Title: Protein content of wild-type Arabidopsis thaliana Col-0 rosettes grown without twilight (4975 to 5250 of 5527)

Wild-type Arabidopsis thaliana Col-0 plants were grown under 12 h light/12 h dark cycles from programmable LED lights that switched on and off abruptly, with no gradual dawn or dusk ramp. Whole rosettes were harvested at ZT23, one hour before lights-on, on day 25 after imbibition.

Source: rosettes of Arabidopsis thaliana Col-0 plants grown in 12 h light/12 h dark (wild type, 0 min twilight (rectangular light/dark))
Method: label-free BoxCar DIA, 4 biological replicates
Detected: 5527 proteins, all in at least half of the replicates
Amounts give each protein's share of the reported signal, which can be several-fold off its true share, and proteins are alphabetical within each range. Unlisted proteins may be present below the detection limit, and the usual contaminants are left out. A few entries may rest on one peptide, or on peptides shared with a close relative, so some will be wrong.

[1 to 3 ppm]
4-coumarate--CoA ligase 3 (4CL3) [Q9S777]
Protein ABC transporter 1, mitochondrial (ABC1) [Q9SBB2]
Protein ACTIVITY OF BC1 COMPLEX KINASE 7, chloroplastic (ABC1K7) [B9DGY1]
ACT domain-containing protein ACR4 (ACR4) [Q8LJW3]
ADP-ribosylation factor GTPase-activating protein AGD4 (AGD4/AGD2) [Q9SMX5]
Protein argonaute 2 (AGO2) [Q9SHF3]
Histidine-containing phosphotransfer protein 3 (AHP3) [Q9SAZ5]
Ammonium transporter 1 member 1 (AMT1-1) [P54144]
Adenylyl-sulfate kinase 2, chloroplastic (APK2) [O49196]
AT-rich interactive domain-containing protein 5 (ARID5) [Q0WNR6]
Probable serine/threonine-protein kinase At1g01540 (At1g01540) [Q3EDL4]
Basic-leucine zipper (bZIP) transcription factor family protein (At1g06070) [AT1G06070]
Adenine nucleotide alpha hydrolases-like superfamily protein (AT1G09740)
Probable methyltransferase PMT28 (At1g19430) [Q9LN50]
(thale cress) hypothetical protein (At1g21500) [AT1G21500]
Regulator of Vps4 activity in the MVB pathway protein (AT1G25420)
electron carrier/iron ion-binding protein (At1g32730) [AT1G32730]
Essential protein Yae1%2C N-terminal (AT1G34570)
Cysteine proteinases superfamily protein (At1g37020) [AT1G37020]
pre-rRNA-processing TSR1-like protein (At1g42440) [AT1G42440]
C3HC zinc finger-like protein (At1g48950) [AT1G48950]
Calcium-dependent lipid-binding (CaLB domain) family protein (AT1G50570)
hydroxyproline-rich glycoprotein family protein (At1g53645) [AT1G53645]
(thale cress) hypothetical protein (At1g59520) [AT1G59520]
cyclin-like protein (AT1G70620)
Splicing factor%2C CC1-like protein (AT2G16940)
pantothenate kinase (At2g17320) [AT2G17320]
RNA-binding (RRM/RBD/RNP motifs) family protein (At2g21440) [AT2G21440]
Late embryogenesis abundant protein%2C group 6 (At2g23120) [AT2G23120]
Late embryogenesis abundant (LEA) hydroxyproline-rich glycoprotein family (At2g27260) [AT2G27260]
Endochitinase At2g43610 (At2g43610) [O22842]
defective in cullin neddylation protein (At3g12760) [AT3G12760]
Metallo-hydrolase/oxidoreductase superfamily protein (AT3G13800)
Protein kinase superfamily protein (AT3G15220)
Transducin/WD40 repeat-like superfamily protein (At3g15610) [AT3G15610]
Tetratricopeptide repeat (TPR)-like superfamily protein (AT3G16760)
S-adenosyl-L-methionine-dependent methyltransferases superfamily protein (AT3G21950)
aluminum induced protein with YGL and LRDR motifs (At3g22850) [AT3G22850]
Uncharacterized protein (At3g27880) [AT3G27880]
transmembrane protein (DUF872) (AT3G29170)
Toll-Interleukin-Resistance (TIR) domain family protein (At4g04110) [AT4G04110]
microfibrillar-associated protein-like protein (AT4G08580)
G10 family protein (AT4G21110)
inositol-1%2C4%2C5-trisphosphate 5-phosphatase (At4g27020) [AT4G27020]
RNA-binding (RRM/RBD/RNP motifs) family protein (AT4G35785)
transmembrane protein (AT4G37820)
At5g05360 (AT5G05360)
LETM1-like protein (AT5G06220)
dentin sialophosphoprotein-like protein (AT5G07980.1)
Pollen Ole e 1 allergen and extensin family protein (At5g15780) [AT5G15780]
Peroxisomal membrane 22 kDa (Mpv17/PMP22) family protein (At5g19750) [AT5G19750]
DEAD-box ATP-dependent RNA helicase (AT5G57000)
Selenoprotein%2C Rdx type (AT5G58640)
Beta-glucosidase 8 (BGLU8) [Q67XN2]
Transcription factor BIM2 (BIM2) [Q9CAA4]
Cytosolic calcium-binding protein 2 (CCaP2) [O65370]
Chloroplast protein FOR GROWTH AND FERTILITY 2 (CGF2) [Q9SLD9]
Alkaline/neutral invertase CINV2 (CINV2) [Q67XD9]
Cullin-3B (CUL3B) [Q9C9L0]
Cyclin-L1-1 (CYCL1-1) [Q8RWV3]
DEK domain-containing chromatin-associated protein 2 (DEK2) [Q84JB7]
Dirigent protein 13 (DIR13) [Q9T017]
Probable rRNA-processing protein EBP2 homolog (EBP2) [Q9LUJ5]
Small ribosomal subunit protein mS75 (GCD1) [Q9LVA9]
Pentatricopeptide repeat-containing protein At1g10270 (GRP23) [Q9SY69]
Heat shock factor-binding protein (HSBP) [Q8GW48]
Receptor-like protein kinase HSL1 (HSL1) [Q9SGP2]
Transcription factor HY5-like (HYH) [Q8W191]
Protein INVOLVED IN DE NOVO 2 (IDN2) [Q8VZ79]
Transcriptional repressor ILP1 (ILP1) [Q9FNN3]
Protein IQ-DOMAIN 30 (IQD30) [Q501D2]
Iron-sulfur cluster assembly protein 1 (ISU1) [O49627]
J domain-containing protein required for chloroplast accumulation response 1 (JAC1) [Q9C9Q4]
Protein KAKU4 (KAKU4) [Q949W6]
Homeobox protein knotted-1-like 3 (KNAT3) [P48000]
Long chain acyl-CoA synthetase 7, peroxisomal (LACS7) [Q8LKS5]
Lecithin-cholesterol acyltransferase-like 1 (LCAT1) [Q9FZI8]
Heterogeneous nuclear ribonucleoprotein Q (LIF2) [Q9ASP6]
Non-specific lipid-transfer protein 7 (LTP7) [Q9ZUK6]
65-kDa microtubule-associated protein 6 (MAP65-6) [Q9SIS3]
N6-mAMP deaminase (MAPDA) [Q8LPL7]
Monogalactosyldiacylglycerol synthase 1, chloroplastic (MGD1) [O81770]
Folate synthesis bifunctional protein, mitochondrial (MitHPPK/DHPS) [Q9SZV3]
Mitogen-activated protein kinase 8 (MPK8) [Q9LM33]
Nuclear pore complex protein NUP50B (NUP50B) [Q9LW88]
Mitochondrial metalloendopeptidase OMA1 (OMA1) [Q9FLI5]
Phosphatidate phosphatase PAH2 (PAH2) [Q9FMN2]
Protein PAM71-homolog, chloroplastic (PAM71-HL) [Q9T0H9]
Protein PAT1 homolog 1 (PAT1H1) [F4J077]
ATP-dependent 6-phosphofructokinase 6 (PFK6) [Q9M076]
Regulatory-associated protein of TOR 1 (RAPTOR1/RAPTOR2) [Q93YQ1]
Rhomboid-like protein 19 (RBL19) [Q8LF05]
RNA-binding motif protein 25 (RBM25) [Q8VY15]
DEAD-box ATP-dependent RNA helicase 7 (RH7) [Q39189]
Trifunctional UDP-glucose 4,6-dehydratase/UDP-4-keto-6-deoxy-D-glucose 3,5-epimerase/UDP-4-keto-L-rhamnose-reductase RHM3 (RHM3) [Q9LH76]
FAD synthetase 1, chloroplastic (RIBF1) [Q9FMW8]
Ribonucleoside-diphosphate reductase small chain A (RNR2A) [P50651]
SWI/SNF complex subunit SWI3B (SWI3B) [Q84JG2]
Protein trichome birefringence-like 16 (TBL16) [F4K5L5]
Protein trichome birefringence-like 37 (TBL37) [O22960]
Transcription factor TCP14 (TCP14) [Q93Z00]
Trafficking protein particle complex II-specific subunit 120 homolog (TRS120) [Q9FY61]
UDP-glycosyltransferase 71C5 (UGT71C5) [Q9FE68]
UDP-rhamnose/UDP-galactose transporter 4 (URGT4) [Q8RWW7]
UDP-xylose transporter 3 (UXT3) [Q8RXL8]
Vacuolar protein sorting-associated protein 35B (VPS35B) [F4I0P8]
LIM domain-containing protein WLIM2a (WLIN2A) [O04193]
Probable metal-nicotianamine transporter YSL5 (YSL5) [Q9LUN2]

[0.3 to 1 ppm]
Senescence-associated protein AAF, chloroplastic (AAF) [Q9C8Y4]
Xanthoxin dehydrogenase (ABA2) [Q9C826]
Alpha-crystallin domain-containing protein 22.3 (ACD22.3) [Q84K79]
Transcriptional adapter ADA2b (ADA2B) [Q9ATB4]
ADP-ribosylation factor GTPase-activating protein AGD12 (AGD12) [Q9FVJ3]
AT-hook motif nuclear-localized protein 10 (AHL10) [O22812]
AIG2-like protein C (AIG2LC) [A2RVS4]
Phospholipid-transporting ATPase 3 (ALA3) [Q9XIE6]
Aspartyl protease family protein 1 (APF1) [Q8VYV9]
Pumilio homolog 3 (APUM3/APUM2/APUM1) [Q9ZW02]
T1N6.14 protein (At1g01730) [AT1G01730]
Chitinase family protein (AT1G02360)
Tetratricopeptide repeat (TPR)-like superfamily protein (AT1G04130.1)
2-oxoadipate dioxygenase/decarboxylase, chloroplastic (At1g07040) [Q9LMJ7]
ARM repeat superfamily protein (AT1G14300)
transmembrane protein (At1g28540) [AT1G28540]
transcriptional regulator family protein (AT1G29220)
proline-%2C glutamic acid/leucine-rich protein (AT1G30240)
ubiquitin interaction motif-containing protein (At1g43690) [AT1G43690]
YbaK/aminoacyl-tRNA synthetase-associated domain-containing protein (At1g44835) [AT1G44835]
proteasome assembly chaperone (At1g48170) [AT1G48170]
Glutaredoxin family protein (At1g64500) [AT1G64500]
copper ion binding / methyltransferase (At1g64600) [AT1G64600]
BSD domain-containing protein (At1g69030) [AT1G69030]
appr-1-p processing enzyme family protein (AT1G69340)
Uncharacterized protein (AT1G75190)
transmembrane protein (AT1G75360)
Mov34/MPN/PAD-1 family protein (AT1G80210.1)
Lung seven transmembrane receptor family protein (At2g01070) [AT2G01070]
transmembrane protein (At2g05310) [AT2G05310]
AAA-type ATPase family protein (At2g18330) [AT2G18330]
Expressed protein (At2g20820) [AT2G20820]
phospholipase-like protein (PEARLI 4) family protein (AT2G20960)
bromodomain protein (DUF761) (At2g26110) [AT2G26110]
Integral membrane Yip1 family protein (At2g39805) [AT2G39805]
flocculation FLO11-like protein (AT2G40070)
alpha/beta-Hydrolases superfamily protein (AT2G44970)
Cyclin/Brf1-like TBP-binding protein (AT2G45100.1)
Ankyrin repeat family protein (At3g04470) [AT3G04470]
PLAC8 family protein (At3g10980) [AT3G10980]
Ribonuclease III family protein (AT3G13740.1)
Probable sugar phosphate/phosphate translocator At3g14410 (At3g14410) [Q94EI9]
ARM repeat superfamily protein (AT3G15180)
homoserine O-acetyltransferase (At3g15900) [AT3G15900]
Translation machinery associated TMA7 (AT3G16040)
evolutionarily conserved C-terminal region 6 (AT3G17330)
PIF / Ping-Pong family of plant transposase (At3g19120) [AT3G19120]
mRNA cap guanine-N(7) methyltransferase 1 (At3g20650) [Q9LHQ7]
transducin family protein / WD-40 repeat family protein (At3g21540) [AT3G21540]
alpha/beta-Hydrolases superfamily protein (AT3G23540)
Haloacid dehalogenase-like hydrolase (HAD) superfamily protein (AT3G29760)
pre-mRNA-splicing factor (At3g49601) [AT3G49601]
Uncharacterized protein (AT3G50370)
Clathrin light chain 3 (At3g51890) [F4J5M9]
hypothetical protein (AT3G62650.1)
F-box protein At4g00755 (At4g00755) [Q8LG03]
Phenazine biosynthesis PhzC/PhzF protein (At4g02860) [AT4G02860]
transmembrane protein (DUF616) (AT4G09630.1)
Transducin/WD40 repeat-like superfamily protein (AT4G11270)
CASP-like protein 1D1 (At4g15610) [Q9FE29]
2-oxoglutarate (2OG) and Fe(II)-dependent oxygenase superfamily protein (AT4G16330.1)
Probable protein phosphatase 2C 55 (At4g16580) [Q9SUK9]
Polyketide cyclase/dehydrase and lipid transport superfamily protein (At4g23680) [AT4G23680]
1-acylglycerol-3-phosphate O-acyltransferase (At4g24160) [O22975]
Single-stranded nucleic acid binding R3H protein (At5g05100) [AT5G05100]
polyketide cyclase/dehydrase/lipid transporter (AT5G08720.1)
RNase L inhibitor protein-like protein (AT5G10070)
Ubiquitin-associated/translation elongation factor EF1B protein (At5g12120) [AT5G12120]
B-cell receptor-associated-like protein (At5g17190) [AT5G17190]
cardiomyopathy-associated protein (AT5G17910.1)
ADP-glucose phosphorylase (At5g18200) [Q9FK51]
Pre-rRNA-processing protein TSR2%2C conserved region (AT5G27990)
HXXXD-type acyl-transferase family protein (AT5G38130.1)
ribosomal RNA-processing 7 protein (AT5G38720.1)
Alpha N-terminal protein methyltransferase 1 (At5g44450) [Q5PP70]
Glutathione S-transferase family protein (AT5G45020)
tRNA (guanine(9)-N1)-methyltransferase-like protein (AT5G47680.1)
(thale cress) hypothetical protein (At5g49220) [AT5G49220]
alpha-taxilin-like protein (AT5G50840)
jagunal-like protein (At5g51510) [AT5G51510]
junctophilin-like protein (At5g51840) [AT5G51840]
hypothetical protein (AT5G55210.1)
Glucan endo-1,3-beta-glucosidase 9 (At5g58480) [Q9FGH4]
LYR family of Fe/S cluster biogenesis protein (AT5G61220)
Chaperone protein dnaJ 15 (ATJ15) [Q9ZSY2]
F-box protein AUF2 (AUF2) [Q9LM18]
Serine/threonine-protein kinase BSK3 (BSK3) [Q8W4L3]
bZIP transcription factor 18 (BZIP18) [O22873]
Calmodulin-binding transcription activator 5 (CAMTA5) [O23463]
Calmodulin-binding transcription activator 6 (CAMTA6) [Q9LSP8]
Protein C2-DOMAIN ABA-RELATED 11 (CAR11) [Q9FIK8]
Cytochrome B5-like protein (CB5LP) [O22704]
Carbon catabolite repressor protein 4 homolog 2 (CCR4-2) [Q9M2F8]
Cellulose synthase A catalytic subunit 6 [UDP-forming] (CESA6) [Q94JQ6]
CRM-domain containing factor CFM2, chloroplastic (CFM2) [Q8L7C2]
Zinc finger CCCH domain-containing protein 16 (CG1) [Q9FWS3]
Choline transporter protein 1 (CHER1) [Q94AN2]
Casein kinase 1-like protein 1 (CKL1) [P42158]
Zinc finger protein CONSTANS-LIKE 9 (COL9) [Q9SSE5]
Calcium-dependent protein kinase 1 (CPK1) [Q06850]
Cysteine-rich receptor-like protein kinase 42 (CRK42) [Q9FNE1]
Cellulose synthase-like protein E1 (CSLE1) [Q8VZK9]
Putative cyclin-B3-1 (CYCB3-1) [Q9SA32]
Cyclin-T1-5 (CYCT1-5) [Q9FKE6]
Peptidyl-prolyl cis-trans isomerase CYP18-1 (CYP18-1) [Q9LPC7]
Peptidyl-prolyl cis-trans isomerase CYP18-2 (CYP18-2) [Q9SIH1]
Peptidyl-prolyl cis-trans isomerase CYP21-1 (CYP21-1) [O49605]
Peptidyl-prolyl cis-trans isomerase CYP65 (CYP65) [Q9FJX0]
Endoribonuclease Dicer homolog 3 (DCL3) [Q9LXW7]
AP-3 complex subunit delta (DELTA-ADR) [Q9C744]
Derlin-1 (DER1) [Q8VZU9]
Protein DEFECTIVE IN MERISTEM SILENCING 3 (DMS3) [Q94A79]
DNA-damage-repair/toleration protein 111 (DRT111) [P42698]
Calcium-transporting ATPase 2, endoplasmic reticulum-type (ECA2) [O23087]
DnaJ protein ERDJ2B (ERDJ2B) [F4JIN3]
Gibberellin 20 oxidase 3 (GA20OX3) [Q39112]
Probable galacturonosyltransferase 6 (GAUT6/GAUT5) [Q9M9Y5]
Probable gamma-glutamyl hydrolase 3 (GGH3) [Q9ZV85]
HIPL1 protein (HIPL1) [Q9SSG3]
Imidazoleglycerol-phosphate dehydratase 1, chloroplastic (HISN5A/HISN5B) [P34047]
High mobility group B protein 7 (HMGB7) [Q8LDF9]
E3 ubiquitin-protein ligase HOS1 (HOS1) [Q84JU6]
Jacalin-related lectin 5 (JAL5) [Q9ZU23]
Pentatricopeptide repeat-containing protein At2g39230, mitochondrial (LOJ) [O80958]
Protein SUPPRESSOR OF NPR1-1 CONSTITUTIVE 4 (LRK10L-2.6) [D7SFH9]
N-alpha-acetyltransferase MAK3 (MAK3) [O80438]
Mediator of RNA polymerase II transcription subunit 23 (MED23) [F4I4P3]
Mitogen-activated protein kinase kinase 5 (MKK5) [Q8RXG3]
Protein MEI2-like 1 (ML1) [Q8W4I9]
Protein MOS2 (MOS2) [Q9C801]
Mitochondrial pyruvate carrier 4 (MPC4) [O49636]
Mitogen-activated protein kinase 3 (MPK3) [Q39023]
Peptide methionine sulfoxide reductase B6 (MSRB6) [Q8GWF4]
NAD kinase 2, chloroplastic (NADK2) [Q9C5W3]
Nitrilase 2 (NIT2) [P32962]
Protein NUCLEOLAR COMPLEX ASSOCIATED 4 (NOC4) [F4IMH3]
DNA-directed RNA polymerases II, IV and V subunit 11 (NRPB11) [Q38859]
Nuclear pore complex protein NUP62 (NUP62) [Q8L7F7]
O-fucosyltransferase 35 (OFUT35) [Q94BY4]
Protein OS-9 homolog (OS9) [Q8GWH3]
Protein PLANT CADMIUM RESISTANCE 1 (PCR1) [Q9LQU2]
Peroxidase 51 (PER51) [Q9SZE7]
Pescadillo homolog (PES) [Q9LYK7]
Plastoglobule-localized metallopeptidase 48, chloroplastic (PGM48) [Q9LSC4]
Peroxisomal and mitochondrial division factor 1 (PMD1) [Q9LXR8]
Probable pectate lyase 13 (PMR6) [Q93Z04]
Phosphoenolpyruvate carboxylase 3 (PPC3) [Q84VW9]
Transcription initiation factor IIF subunit alpha (RAP74) [Q9SU25]
Cysteine and histidine-rich domain-containing protein RAR1 (RAR1) [Q9SE33]
Protein RBL (RBL) [Q5E915]
Ribonuclease E/G-like protein, chloroplastic (RNE) [F4IV66]
Probable ribose-5-phosphate isomerase 1 (RPI1) [Q9C998]
Large ribosomal subunit protein uL1x (RPL10AC) [P59231]
Small ribosomal subunit protein eS21z (RPS21B/RPS21C) [Q9M337]
Small ribosomal subunit biogenesis GTPase RsgA 1, mitochondrial (rsgA) [Q4V399]
Serine carboxypeptidase-like 51 (SCPL51) [Q67Y83]
SCY1-like protein 2 A (SCYL2A/SCYL2B) [F4I313]
Protein SGT1 homolog A (SGT1A) [Q9SUR9]
Chromatin structure-remodeling complex protein SYD (SYD) [F4IHS2]
Transcription initiation factor TFIID subunit 12 (TAF12) [Q9SR71]
Protein TIME FOR COFFEE (TIC) [Q94KE2]
Mitochondrial import inner membrane translocase subunit TIM10 (TIM10) [Q9ZW33]
Alpha,alpha-trehalose-phosphate synthase [UDP-forming] 1 (TPS1) [Q9SYM4]
tRNase Z TRZ3, mitochondrial (TRZ3) [Q8VYS2]
Uric acid degradation bifunctional protein TTL (TTL) [Q9LVM5]
Arogenate dehydrogenase 2, chloroplastic (TYRAAT2) [Q9LMR3]
Ubiquitin carboxyl-terminal hydrolase 10 (UBP10/UBP9) [Q9ZSB5]
WRKY transcription factor 1 (WRKY1) [Q9SI37]